Title: CCT5 (T-complex protein 1 subunit epsilon), Sus scrofa

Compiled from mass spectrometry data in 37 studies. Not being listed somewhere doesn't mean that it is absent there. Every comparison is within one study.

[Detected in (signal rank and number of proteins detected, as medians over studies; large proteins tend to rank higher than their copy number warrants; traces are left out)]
• endometrium: no. 120 of 5100 (1 study)
• peripheral blood mononuclear cells: no. 140 of 2800 (1 study)
• IPEC-J2 cells: no. 120 of 2000 (1 study)
• IPEC-J2 cells (Sus scrofa with Salmonella enterica): no. 130 of 2100 (1 study)
• cerebral cortex: no. 200 of 4600 (1 study)
• anterior pituitary cells: no. 240 of 6400 (1 study)
• pancreatic ductal organoids: no. 290 of 8300 (1 study)
• left ventricle: no. 280 of 5000 (1 study)
• caudate nucleus: no. 290 of 5100 (1 study)
• sperm: no. 160 of 1500 (2 studies, 140 to 180)
• airway leukocytes: no. 210 of 2400 (1 study)
• left atrium: no. 320 of 5200 (1 study)
• pituitary gland: no. 350 of 6400 (1 study)
• right atrium: no. 340 of 5200 (1 study)
• lung upper lobe: no. 260 of 2900 (1 study)
• right ventricle: no. 350 of 5000 (1 study)
• lung lower lobe: no. 290 of 3200 (1 study)
• kidney: no. 300 of 3300 (1 study)
• lung: no. 260 of 2400 (1 study)
• jejunum: no. 320 of 3500 (1 study)
• sperm: no. 220 of 1700 (1 study)
• lung: no. 390 of 4600 (1 study)
• granulosa cells: no. 350 of 3700 (2 studies, 150 to 550)
• jejunum (Sus scrofa domesticus with Porcine epidemic diarrhea virus): no. 220 of 1300 (1 study)
• jejunum: no. 250 of 1300 (1 study)
• liver: no. 450 of 3700 (2 studies, 360 to 540)
• ileum: no. 420 of 3300 (1 study)
• heart left ventricle: no. 390 of 2400 (2 studies, 310 to 470)
• stomach fundus: no. 400 of 2400 (1 study)
• pancreas: no. 690 of 6500 (2 studies, 590 to 790)
• stomach pylorus: no. 580 of 3000 (1 study)
• skeletal muscle: no. 520 of 1900 (2 studies, 460 to 580)
• cecum: no. 720 of 3500 (1 study)
• distal colon: no. 690 of 3200 (1 study)
• bladder urothelium: no. 280 of 490 (1 study)
• longissimus dorsi muscle: no. 910 of 5100 (1 study)
• duodenum: no. 780 of 3500 (1 study)
• small intestine submucosa: no. 480 of 1300 (1 study)
• heart: no. 540 of 1400 (1 study)
• articular cartilage: no. 330 of 520 (1 study)
• glomerulus: no. 540 of 1400 (1 study)
• proximal colon: no. 910 of 3500 (1 study)
• vocal fold: no. 630 of 1600 (1 study)
• heart: no. 810 of 2400 (1 study)
• fermented sausage (Sus scrofa with Lactococcus lactis): no. 800 of 1900 (1 study)
• breast: no. 860 of 2200 (1 study)

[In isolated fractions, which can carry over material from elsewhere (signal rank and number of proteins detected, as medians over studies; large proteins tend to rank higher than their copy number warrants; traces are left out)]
• liver, microsomes: no. 250 of 1600 (1 study)
• liver, microsomes: no. 280 of 1800 (1 study)